# NRCAM Neuronal cell adhesion molecule in Sus scrofa

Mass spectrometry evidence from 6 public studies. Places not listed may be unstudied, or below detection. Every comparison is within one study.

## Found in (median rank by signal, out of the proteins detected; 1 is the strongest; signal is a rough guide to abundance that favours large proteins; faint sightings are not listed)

cerebrospinal fluid — #55 of 740 (1 study)
cerebral cortex — #220 of 4600 (1 study)
caudate nucleus — #320 of 5100 (1 study)
pituitary gland — #600 of 6400 (1 study)
pancreas — #2900 of 6000 (1 study)
longissimus dorsi muscle — #3000 of 5100 (1 study)
endometrium — #3000 of 5100 (1 study)
anterior pituitary cells — #3500 of 6400 (1 study)

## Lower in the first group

longissimus dorsi muscle of large-body Lijiang pigs | 6 months vs 0 months old, large-body Lijiang pigs | quantified only in large 0 mo (n=3)
longissimus dorsi muscle of small-body Lijiang pigs | 6 months vs 0 months old, small-body Lijiang pigs | quantified only in small 0 mo (n=3)